## Protein changes from G1 to S phase in mouse embryonic stem cells

Mouse E14 embryonic stem cells were fixed while growing asynchronously, and the G1 and S-phase populations were isolated by flow sorting on DNA content. Embryonic stem cells cycle rapidly with a short G1, and many cell cycle regulators oscillate less in these cells than in somatic cells.

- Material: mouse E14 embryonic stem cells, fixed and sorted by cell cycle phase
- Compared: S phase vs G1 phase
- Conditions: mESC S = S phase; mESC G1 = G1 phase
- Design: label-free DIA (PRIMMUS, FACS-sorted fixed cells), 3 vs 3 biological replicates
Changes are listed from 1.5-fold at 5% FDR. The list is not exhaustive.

Of 6233 proteins compared, 2 were higher and none lower in “mESC S” than in “mESC G1”.

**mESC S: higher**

| gene | fold | replicates agreeing |
| --- | --- | --- |
| Rrm2 | 4.7x | 3/3 |
| Cdc20 | 4.3x | 3/3 |

Two proteins differ clearly: the ribonucleotide reductase subunit Rrm2, which supplies deoxynucleotides for DNA synthesis, and the APC/C activator Cdc20. Differences between culture passages were about as large as those between phases, which limits how small a change could be detected.